## Uncharacterized protein (MIEN1), Gallus gallus

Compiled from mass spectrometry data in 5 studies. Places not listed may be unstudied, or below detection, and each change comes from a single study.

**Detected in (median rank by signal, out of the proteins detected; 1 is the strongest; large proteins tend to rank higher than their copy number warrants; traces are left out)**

• brain | #880 of 6300 (1 study)
• DT40 cells | #1800 of 6100 (1 study)
• liver | #1700 of 5300 (1 study)
• chondrogenic micromass culture | #2000 of 5900 (1 study)
• midbrain | #2400 of 5800 (1 study)

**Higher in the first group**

• chondrogenic micromass cultures from chicken embryonic limb bud chondroprogenitor cells; day 15 vs day 1 of chondrogenic culture: 2.5× (n=3)
• chondrogenic micromass cultures from chicken embryonic limb bud chondroprogenitor cells; day 6 vs day 1 of chondrogenic culture: 1.5× (n=3)